# Citrulline--aspartate ligase (PADG_00888) in Paracoccidioides brasiliensis

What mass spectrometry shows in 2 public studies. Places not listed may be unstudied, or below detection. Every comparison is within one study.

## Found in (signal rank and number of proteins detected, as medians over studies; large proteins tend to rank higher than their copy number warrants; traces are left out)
yeast cells; rank 180 of 1200 (1 study)
cultured cells; rank 250 of 1800 (1 study)

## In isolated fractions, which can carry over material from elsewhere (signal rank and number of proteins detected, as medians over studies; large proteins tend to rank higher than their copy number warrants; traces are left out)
cultured cells, extracellular vesicles; rank 33 of 660 (1 study)